**NOTUM (Palmitoleoyl-protein carboxylesterase NOTUM) in Homo sapiens**

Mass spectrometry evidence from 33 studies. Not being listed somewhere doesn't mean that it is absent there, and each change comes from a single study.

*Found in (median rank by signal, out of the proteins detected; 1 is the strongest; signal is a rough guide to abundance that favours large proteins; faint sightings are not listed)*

* amniotic fluid  no. 220 of 1700 (2 studies, 150 to 300)
* blood serum  no. 290 of 450 (1 study)
* SaOS-2 cells  no. 1900 of 5400 (2 studies, 430 to 3300)
* SW620 cells  no. 3000 of 6800 (3 studies, 2700 to 4400)
* HepG2 cells  no. 3500 of 8200 (8 studies, middle half 3100 to 4000)
* ovarian tumor  no. 3800 of 6400 (1 study)
* SW480 cells  no. 4700 of 7900 (3 studies, 4500 to 5200)
* iPSC-derived cardiomyocytes  no. 4100 of 6000 (1 study)
* Merkel cell carcinoma xenograft tumor (Homo sapiens with Mus musculus)  no. 7000 of 11000 (1 study)

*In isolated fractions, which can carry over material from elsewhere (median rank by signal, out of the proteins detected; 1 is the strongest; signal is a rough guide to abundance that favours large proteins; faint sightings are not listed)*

* SW480 cells, culture medium  no. 290 of 3700 (2 studies, 180 to 390)
* amniotic fluid, depleted of abundant proteins (Homo sapiens with Human cytomegalovirus)  no. 170 of 960 (1 study)
* blood plasma, depleted of abundant proteins  no. 450 of 2600 (2 studies, 360 to 530)
* SW480 cells, extracellular vesicles  no. 420 of 2000 (1 study)
* amniotic fluid, extracellular vesicles  no. 610 of 3400 (3 studies, 390 to 940)
* MIHA cells, extracellular vesicles  no. 470 of 1800 (1 study)
* colorectal cancer organoids, culture medium  no. 1000 of 3700 (1 study)
* colorectal cancer cell lines, culture medium  no. 1200 of 4100 (1 study)

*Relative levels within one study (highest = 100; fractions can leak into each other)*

* HepG2 cells 100, SNU-182 cells 3

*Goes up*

* newly synthesized secreted proteins in culture medium of patient-derived colon organoids; microsatellite stable colorectal cancer vs healthy colon: 140-fold (n=3)

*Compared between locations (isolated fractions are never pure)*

* human SW480 colorectal cancer cells; small membrane-bound remnants vs cell lysate: quantified only in SW480 sMB-R (n=3)
* human SW620 colorectal cancer cells; small membrane-bound remnants vs cell lysate: quantified only in SW620 sMB-R (n=3)